Pdk1 ([Pyruvate dehydrogenase (acetyl-transferring)] kinase isozyme 1, mitochondrial) in Rattus norvegicus

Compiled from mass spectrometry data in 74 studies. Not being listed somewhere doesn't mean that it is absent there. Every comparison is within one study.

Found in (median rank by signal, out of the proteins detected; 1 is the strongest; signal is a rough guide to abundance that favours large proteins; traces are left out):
  left ventricle [no. 310 of 5400 (1 study)]
  heart left ventricle [no. 370 of 3300 (5 studies, 250 to 440)]
  right ventricle [no. 360 of 3200 (2 studies, 320 to 410)]
  heart ventricle [no. 380 of 2100 (1 study)]
  heart [no. 380 of 2100 (13 studies, middle half 350 to 570)]
  left atrium [no. 660 of 5600 (1 study)]
  right atrium [no. 720 of 5700 (1 study)]
  frontal cortex [no. 1300 of 5800 (2 studies, 1200 to 1400)]
  atrial cardiomyocytes [no. 1300 of 4400 (1 study)]
  NR8383 macrophages [no. 720 of 1300 (1 study)]
  INS-1 832/13 cells [no. 1300 of 3200 (1 study)]
  nucleus accumbens [no. 1800 of 5900 (2 studies, 920 to 2700)]
  medial prefrontal cortex [no. 1600 of 4500 (1 study)]
  NR8383 cells [no. 1500 of 3700 (2 studies, 650 to 2300)]
  cardiomyocytes [no. 1400 of 3000 (3 studies, 990 to 1500)]
  cerebellum molecular layer [no. 2000 of 5100 (1 study)]
  cardiomyocyte-neuron co-culture [no. 1400 of 2500 (1 study)]
  brain [no. 1600 of 3100 (4 studies, 1500 to 3400)]
  spinal cord [no. 2100 of 5500 (4 studies, 1300 to 4500)]
  primitive heart tube [no. 2600 of 7100 (1 study)]
  R28 cells [no. 2000 of 4200 (1 study)]
  liver [no. 1900 of 3500 (9 studies, middle half 1500 to 2100)]
  neocortex [no. 1800 of 3300 (1 study)]
  lateral septum [no. 2000 of 3800 (1 study)]
  medial amygdala [no. 2200 of 4500 (1 study)]
  INS-1E cells [no. 3700 of 10000 (1 study)]
  hippocampus [no. 2600 of 4800 (7 studies, 2000 to 3100)]
  cerebellar white matter [no. 2600 of 4900 (1 study)]
  submandibular gland [no. 2600 of 4700 (1 study)]
  prostate [no. 2400 of 3900 (1 study)]
  heart primordium [no. 3300 of 7200 (1 study)]
  bone marrow mesenchymal stromal cells [no. 3400 of 7300 (1 study)]
  cortical neurons [no. 3000 of 4700 (1 study)]
  INS-1 cells [no. 3100 of 5000 (1 study)]
  cultured neuronal cells [no. 3500 of 6300 (1 study)]
  neurointermediate lobe of pituitary [no. 4100 of 7300 (2 studies, 3500 to 4700)]
  kidney [no. 4300 of 7600 (2 studies, 3300 to 5300)]
  kidney tubules [no. 4100 of 5900 (1 study)]

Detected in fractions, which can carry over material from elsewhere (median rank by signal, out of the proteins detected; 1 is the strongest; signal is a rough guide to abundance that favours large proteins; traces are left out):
  right ventricle, mitochondria [no. 610 of 2500 (1 study)]
  frontal cortex, synaptosomes [no. 1000 of 6700 (1 study)]
  INS-1E cells, membranes [no. 1600 of 9300 (1 study)]

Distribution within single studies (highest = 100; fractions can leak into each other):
  left ventricle 100, right ventricle 89, left atrium 28, right atrium 25
  heart 100, brain 34, testis 7, liver 7, down to kidney 5
  fractions of INS-1E cells: membranes 100, whole 32, nucleus 25

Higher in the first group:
  angiotumoroids of primary rat breast tumor cells co-cultured with adipose-derived microvascular fragments in low-attachment culture vs spheroids of rat adipose-derived microvascular fragments grown in low-attachment culture; angiotumoroid (tumor cells plus microvascular fragments) vs microvascular fragment spheroid: 1.7-fold (n=4)
  rat INS-1E insulinoma cells; thapsigargin 200 nM (24 h) vs untreated: 1.9-fold (n=2)
  membrane-enriched fraction of rat L6 myoblast cell line differentiated into myotubes; 3 days of differentiation vs undifferentiated myoblasts: 1.5-fold (n=3)
  membrane-enriched fraction of rat L6 myoblast cell line differentiated into myotubes; 7-day myotubes vs undifferentiated myoblasts: 2.3-fold (n=3)
  liver of rats; ZSF1 obese HFpEF vs WKY control: 1.6-fold (n=5)

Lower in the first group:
  heart tissue of rats; myocardial infarction vs sham operation, 15 days after operation: 1.6-fold (n=3)
  heart tissue of rats; 15 days vs day of myocardial infarction, untreated: 1.7-fold (n=3)
  neonatal rat ventricular myocytes in culture; Tbx18 transduction vs GFP transduction: 1.6-fold (n=5)

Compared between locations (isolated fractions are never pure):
  Rattus norvegicus; cardiac fibroblasts vs cardiomyocytes: 5-fold lower (n=3)
  Rattus norvegicus INS-1E cells; membrane fraction vs total lysate: 2.6-fold higher (n=3)
  heart tissue of rats; left atrium vs left ventricle: 3.4-fold lower (n=3)
  Rattus norvegicus; liver vs brain: 5.3-fold lower (n=8, technical repeats)
  heart tissue of rats; right atrium vs right ventricle: 3.5-fold lower (n=3)
  Rattus norvegicus; skeletal muscle vs heart: 5.1-fold lower (n=8, technical repeats)